Title: Proteome of upland cotton (Gossypium hirsutum) developing pollen at the binucleate stage, control temperature (rows 1–223 of 4474)

Developing pollen of upland cotton was collected at the binucleate stage, after the first mitosis has produced a vegetative and a generative cell. The plants were grown at normal temperature as controls for a heat-stress study (38/28 °C day/night) of pollen development.

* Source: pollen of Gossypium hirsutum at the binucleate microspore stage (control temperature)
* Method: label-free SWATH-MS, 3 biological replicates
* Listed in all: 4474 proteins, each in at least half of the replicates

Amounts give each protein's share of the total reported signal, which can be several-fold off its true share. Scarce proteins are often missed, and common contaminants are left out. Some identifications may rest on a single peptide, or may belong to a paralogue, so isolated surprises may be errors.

1. LOC107934339 – Ervatamin-B — 4.1%
2. LOC107933694 – Invertase inhibitor — 3.3%
3. LOC107942382 – Polygalacturonase — 2.5%
4. LOC107918892 – Non-specific lipid-transfer protein — 2.2%
5. LOC107956749 – Lipase — 1.7%
6. A0A1U8L700 — 1.6%
7. LOC107904415 – FAS1 domain-containing protein SELMODRAFT_448915 — 1.5%
8. LOC107925844 – Probable fructokinase-5 — 1.2%
9. LOC107927783 – 18.1 kDa class I heat shock protein — 1.1%
10. LOC121202824 – Annexin — 1.1%
11. LOC121224284 – Pectinesterase — 1%
12. LOC107911359 – L-ascorbate oxidase homolog — 1%
13. LOC107926160 – GDSL esterase/lipase At1g29660 — 0.81%
14. Q7Y253 – Profilin — 0.77%
15. A0A1U8NX05 — 0.75%
16. A0A1U8MXG3 — 0.75%
17. DHAR1 – Fiber dehydroascorbate reductase protein — 0.71%
18. LOC107904385 – FAS1 domain-containing protein SELMODRAFT_448915 — 0.71%
19. LOC107914927 – Acyl-[acyl-carrier-protein] desaturase — 0.69%
20. LOC107912288 – mannan endo-1,4-beta-mannosidase — 0.61%
21. LOC107898983 – Transaldolase — 0.57%
22. LOC107891140 – Adenosine kinase — 0.56%
23. A0A1U8MTK7 — 0.56%
24. LOC107911406 – Luminal-binding protein 5 — 0.55%
25. LOC107927409 – Agglutinin domain-containing protein — 0.54%
26. LOC107949718 – Vignain — 0.53%
27. LOC107892273 – Glutaredoxin isoform X2 — 0.51%
28. LOC107905564 – Alpha-amylase — 0.48%
29. GASL6 – GA-stimulated transcript-like protein 6 — 0.47%
30. LOC107933267 – Purple acid phosphatase — 0.45%
31. LOC107924433 – glutathione transferase — 0.44%
32. LOC107954494 – Non-specific lipid-transfer protein — 0.44%
33. LOC107961212 – Pectinesterase — 0.44%
34. LOC107942900 – Anther-specific protein LAT52 — 0.4%
35. UGP1 – UTP--glucose-1-phosphate uridylyltransferase — 0.39%
36. LOC107900804 – Nucleoside diphosphate kinase — 0.38%
37. LOC107915337 – PR protein class 10 — 0.38%
38. A0A1U8K544 — 0.37%
39. FSltp3 – Non-specific lipid-transfer protein — 0.36%
40. A0A1U8LST4 — 0.36%
41. LOC107952958 – L-ascorbate peroxidase — 0.35%
42. LOC107946218 – Benzaldehyde dehydrogenase, mitochondrial — 0.35%
43. LOC107953894 – Aminopeptidase — 0.35%
44. LOC107945393 – Enoyl-[acyl-carrier-protein] reductase [NADH], chloroplastic — 0.35%
45. A0A1U8N0A9 — 0.33%
46. LOC107936394 – Protein HOTHEAD — 0.33%
47. LOC107962007 – Aspartic proteinase — 0.32%
48. LOC107957992 – Histone H4 — 0.32%
49. LOC107914974 – Probable peroxygenase 3 — 0.3%
50. LOC107897737 – Probable peroxygenase 3 — 0.28%
51. LOC107911553 – phosphoglucomutase (alpha-D-glucose-1,6-bisphosphate-dependent) — 0.28%
52. LOC107891063 – Uncharacterized protein At5g02240 — 0.28%
53. LOC107911700 – Proteasome subunit alpha type — 0.28%
54. LOC107930653 – ATP synthase subunit d, mitochondrial — 0.27%
55. LOC107920151 – Alpha-xylosidase 1 — 0.27%
56. LOC107944583 – soluble epoxide hydrolase — 0.26%
57. A0A1U8MVA2 — 0.25%
58. LOC107929173 – Acyl carrier protein — 0.25%
59. LOC107886601 – MLP-like protein 423 — 0.25%
60. LOC107915751 – Chaperonin 60 subunit beta 2, chloroplastic — 0.25%
61. LOC107944541 – 4-hydroxy-4-methyl-2-oxoglutarate aldolase — 0.25%
62. LOC107963795 – Puromycin-sensitive aminopeptidase — 0.24%
63. D2D303 – Triosephosphate isomerase, cytosolic — 0.24%
64. LOC107909225 – GTP-binding nuclear protein — 0.24%
65. LOC107899080 – Katanin p60 ATPase-containing subunit A-like 2 isoform X1 — 0.23%
66. LOC107928527 – Cysteine synthase — 0.23%
67. LOC107952158 – Uridine 5'-monophosphate synthase — 0.22%
68. LOC107889621 – 40S ribosomal protein S18 — 0.22%
69. LOC107905398 – Pathogenesis-related thaumatin-like protein 3.5 — 0.21%
70. LOC107911343 – beta-ketoacyl-[acyl-carrier-protein] synthase I — 0.21%
71. LOC107915922 – Probable peroxygenase 3 — 0.21%
72. LOC107901038 – 20 kDa chaperonin, chloroplastic — 0.21%
73. LOC107929953 – glutathione transferase — 0.2%
74. LOC107957019 – Glyceraldehyde-3-phosphate dehydrogenase — 0.2%
75. LOC107957407 – Carboxypeptidase — 0.2%
76. LOC107959162 – Neutral ceramidase — 0.2%
77. LOC107949143 – 14-3-3 protein 6 — 0.2%
78. LOC107887782 – Non-specific lipid-transfer protein 2 — 0.2%
79. LOC107924705 – phosphoribosylformylglycinamidine cyclo-ligase — 0.2%
80. LOC107959285 – Elongation factor 1-beta 2 isoform X1 — 0.2%
81. LOC107927450 – Heat shock 70 kDa protein 6, chloroplastic — 0.2%
82. LOC107948260 – Carboxypeptidase — 0.19%
83. LOC107888029 – Pectinesterase — 0.19%
84. A0A1U8P135 — 0.19%
85. LOC107914366 – Histone H3 — 0.19%
86. LOC107918904 – Non-specific lipid-transfer protein — 0.19%
87. LOC107939497 – Glutaredoxin-dependent peroxiredoxin — 0.19%
88. EF1A6 – Elongation factor 1-alpha — 0.18%
89. D2D324 – Isocitrate dehydrogenase [NADP] — 0.18%
90. LOC107952741 – S-(hydroxymethyl)glutathione dehydrogenase — 0.18%
91. LOC107932849 – Probable caffeoyl-CoA O-methyltransferase At4g26220 isoform X4 — 0.18%
92. LOC107951807 – Profilin — 0.18%
93. LOC107889059 – Peptidyl-prolyl cis-trans isomerase — 0.18%
94. LOC107893665 – UDP-glucose 6-dehydrogenase — 0.17%
95. LOC107930037 – Elicitor-responsive protein 3 isoform X1 — 0.17%
96. LOC107939483 – Aldehyde oxidase GLOX1 — 0.17%
97. LOC107903665 – Malate dehydrogenase — 0.17%
98. LOC107892005 – UDP-arabinopyranose mutase — 0.17%
99. LOC107947125 – nucleoside-diphosphate kinase — 0.17%
100. LOC107898984 – glycine--tRNA ligase — 0.16%
101. LOC107950133 – Luminal binding protein — 0.16%
102. LOC107947388 – Heat shock 70 kDa protein, mitochondrial — 0.16%
103. LOC107933632 – Polygalacturonase — 0.16%
104. LOC107932262 – Germin-like protein — 0.16%
105. LOC107896231 – Chaperonin 60 subunit beta 2, chloroplastic isoform X1 — 0.16%
106. LOC107917961 – NPC intracellular cholesterol transporter 1 — 0.16%
107. LOC107914616 – 40S ribosomal protein S4 — 0.16%
108. A0A1U8J6E7 — 0.15%
109. LOC107928399 – 2,4-dienoyl-CoA reductase [(3E)-enoyl-CoA-producing] — 0.15%
110. LOC107962421 – 14-3-3-like protein — 0.14%
111. LOC107912464 – Acetyl-CoA acetyltransferase, cytosolic 1 — 0.14%
112. A0A1U8J6G0 — 0.14%
113. LOC107917648 – Dirigent protein — 0.14%
114. LOC107939482 – Aldehyde oxidase GLOX1 — 0.14%
115. LOC107963870 – Protein disulfide-isomerase — 0.14%
116. LOC107959797 – 40S ribosomal protein S9-2 — 0.14%
117. LOC107957580 – Proteasome subunit alpha type — 0.13%
118. LOC107942645 – Glycerol-3-phosphate acyltransferase, chloroplastic — 0.13%
119. LOC121202986 – Naringenin,2-oxoglutarate 3-dioxygenase — 0.13%
120. LOC107895150 – CBS domain-containing protein CBSX3, mitochondrial — 0.13%
121. LOC107948962 – glutathione transferase — 0.13%
122. LOC107954759 – Protein usf — 0.13%
123. LOC107890355 – Actin-like — 0.13%
124. LOC107959895 – Prohibitin — 0.13%
125. LOC107936898 – Elongation factor Tu — 0.13%
126. LOC107926533 – dihydrolipoyl dehydrogenase — 0.13%
127. LOC107945142 – D-3-phosphoglycerate dehydrogenase — 0.13%
128. LOC107948223 – Pyrophosphate--fructose 6-phosphate 1-phosphotransferase subunit alpha — 0.12%
129. LOC107961868 – Acyl carrier protein — 0.12%
130. LOC107931796 – Protein trichome birefringence-like 39 — 0.12%
131. LOC107936995 – NADP-dependent D-sorbitol-6-phosphate dehydrogenase-like — 0.12%
132. LOC107949103 – 40S ribosomal protein S25 — 0.12%
133. LOC107955590 – Formate dehydrogenase, mitochondrial — 0.12%
134. LOC107890839 – T-complex protein 1 subunit delta — 0.12%
135. LOC107926417 – Pectinesterase — 0.12%
136. LOC107958303 – Proteasome subunit alpha type — 0.12%
137. LOC107957777 – 14-3-3-like protein — 0.12%
138. LOC107936357 – Protein trichome birefringence-like 38 — 0.12%
139. LOC107925660 – monodehydroascorbate reductase (NADH) — 0.12%
140. LTP – Non-specific lipid-transfer protein — 0.12%
141. LOC107951335 – Pectate lyase — 0.12%
142. LOC107897616 – Thioredoxin H-type — 0.12%
143. LOC107922788 – 60S ribosomal protein L23 — 0.12%
144. LOC107927003 – UDP-glucose 4-epimerase — 0.12%
145. LOC107945122 – Proline iminopeptidase — 0.12%
146. LOC107906083 – Acetyltransferase component of pyruvate dehydrogenase complex — 0.11%
147. LOC107953125 – 5-methyltetrahydropteroyltriglutamate--homocysteine S-methyltransferase — 0.11%
148. LOC107891328 – Carbonic anhydrase — 0.11%
149. LOC107886276 – 1-aminocyclopropane-1-carboxylate oxidase homolog 4 — 0.11%
150. LOC107962221 – Chalcone-flavonone isomerase family protein — 0.11%
151. LOC107961272 – Beta-glucosidase 44 — 0.11%
152. LOC107954824 – NADH dehydrogenase [ubiquinone] iron-sulfur protein 1, mitochondrial — 0.11%
153. LOC107898212 – thioredoxin-dependent peroxiredoxin — 0.11%
154. LOC107898449 – Thaumatin-like protein 1b — 0.11%
155. LOC107905354 – Glutaredoxin-dependent peroxiredoxin — 0.11%
156. LOC107932790 – Lactoylglutathione lyase — 0.11%
157. LOC107963928 – Glutelin type-A 1 — 0.11%
158. LOC107958960 – RNA helicase — 0.11%
159. LOC107931244 – Co-chaperone protein p23 — 0.11%
160. LOC107952077 – Long-chain-fatty-acid--CoA ligase — 0.11%
161. LOC107898485 – Enoyl-[acyl-carrier-protein] reductase [NADH], chloroplastic — 0.11%
162. LOC107922149 – Glycine-rich protein 2 — 0.11%
163. LOC107945794 – Aconitate hydratase — 0.11%
164. LOC107920466 – Uncharacterized protein At1g32220, chloroplastic — 0.11%
165. LOC107942989 – 2-nitropropane dioxygenase — 0.11%
166. LOC107904961 – 26S protease regulatory subunit S10B homolog B — 0.11%
167. LOC107893231 – Calreticulin — 0.1%
168. LOC107932825 – Aldehyde oxidase GLOX1 — 0.1%
169. LOC107898944 – Bifunctional epoxide hydrolase 2 — 0.1%
170. LOC107951686 – 3-hydroxyacyl-[acyl-carrier-protein] dehydratase — 0.1%
171. LOC107901495 – PITH domain-containing protein 1 — 0.1%
172. LOC107929064 – Pectinesterase inhibitor domain-containing protein — 0.1%
173. A0A1U8KYQ0 — 0.1%
174. LOC107886002 – Triosephosphate isomerase, cytosolic — 0.1%
175. LOC107930935 – 26S protease regulatory subunit 6A homolog — 0.1%
176. LOC107959239 – Lysosomal beta glucosidase — 0.1%
177. LOC107939121 – Adenosylhomocysteinase — 0.1%
178. LOC107942844 – CCT-theta — 0.1%
179. LOC107956822 – PLAT domain-containing protein 3 — 0.1%
180. LOC107915754 – Heat shock 70 kDa protein 17 — 0.1%
181. LOC107953056 – fumarate hydratase — 0.099%
182. LOC107890877 – Glutamate decarboxylase — 0.097%
183. LOC107896576 – 14-3-3-like protein GF14 iota — 0.096%
184. LOC107954076 – 40S ribosomal protein S15a-1 — 0.096%
185. A0A1U8M9V0 — 0.095%
186. LOC107942800 – L-ascorbate oxidase homolog — 0.094%
187. LOC107904591 – Aldehyde oxidase GLOX — 0.094%
188. LOC107896610 – Major pollen allergen Bet v 1-A — 0.094%
189. LOC107905363 – Fructose-bisphosphate aldolase — 0.094%
190. LOC107888669 – Glutaredoxin — 0.094%
191. LOC107954724 – 60S ribosomal protein L5 — 0.093%
192. LOC107901617 – Aspartate aminotransferase — 0.092%
193. LOC107913828 – 26S proteasome regulatory subunit 7A — 0.092%
194. LTP4 – Lipid transfer protein — 0.091%
195. LOC107950467 – PLAT domain-containing protein 3 — 0.091%
196. LOC107905338 – Adenylosuccinate synthetase, chloroplastic — 0.091%
197. LOC107947460 – Protein EXORDIUM-like 4 — 0.089%
198. LOC107940310 – Succinate dehydrogenase subunit 5, mitochondrial — 0.089%
199. LOC107962991 – glycerol kinase — 0.089%
200. A0A1U8PLI8 — 0.089%
201. A0A1U8NK33 — 0.088%
202. LOC107949067 – Protein groES — 0.088%
203. LOC107937317 – Complex III subunit II — 0.088%
204. LOC107903899 – 3-oxoacyl-[acyl-carrier-protein] reductase — 0.087%
205. LOC107904427 – Annexin D4 — 0.086%
206. LOC107912810 – Naringenin,2-oxoglutarate 3-dioxygenase — 0.086%
207. LOC107921049 – Beta-expansin — 0.085%
208. LOC107954487 – Aspartyl protease family protein 2 — 0.085%
209. LOC107939013 – alcohol dehydrogenase — 0.085%
210. LOC107922353 – S-formylglutathione hydrolase — 0.084%
211. LOC107924270 – Probable mitochondrial-processing peptidase subunit beta, mitochondrial — 0.083%
212. LOC107963680 – Bifunctional dTDP-4-dehydrorhamnose 3,5-epimerase/dTDP-4-dehydrorhamnose reductase-like — 0.083%
213. LOC107917863 – Phosphoglycerate kinase — 0.083%
214. LOC107912459 – Aspartic proteinase NANA, chloroplast — 0.081%
215. LOC107924144 – Acetyl-CoA acetyltransferase, cytosolic 1 — 0.079%
216. LOC107942622 – NADH dehydrogenase [ubiquinone] iron-sulfur protein 4, mitochondrial — 0.079%
217. LOC107937572 – L-ascorbate oxidase homolog — 0.079%
218. LOC107945654 – Phosphomannomutase — 0.078%
219. LOC107922163 – phosphoglucomutase (alpha-D-glucose-1,6-bisphosphate-dependent) — 0.078%
220. VATE – V-type proton ATPase subunit E — 0.078%
221. LOC107906261 – RuBisCO large subunit-binding protein subunit alpha — 0.077%
222. LOC107916374 – Beta-fructofuranosidase, insoluble isoenzyme CWINV1 — 0.077%
223. LOC107913035 – Thioredoxin H-type — 0.077%

Pectin-modifying enzymes (polygalacturonase, pectinesterase), non-specific lipid-transfer proteins, the pollen-specific LAT52 protein, profilin and an invertase inhibitor are near the top, showing the pollen maturation programme under way. Papain-like cysteine proteases such as ervatamin-B and vignain are also abundant.